## Candida albicans MET2 (Homoserine O-acetyltransferase)

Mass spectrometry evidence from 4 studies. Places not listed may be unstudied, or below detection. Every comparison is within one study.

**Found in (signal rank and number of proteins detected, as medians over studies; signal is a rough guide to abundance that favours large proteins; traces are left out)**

cultured cells; no. 1600 of 3600 (3 studies, 620 to 1700)
bone marrow-derived macrophages (Mus musculus with Candida albicans); no. 4700 of 9300 (1 study)

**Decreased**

Candida albicans cells; gid4 deletion vs wild type, before copper stress: 1.5x (n=3)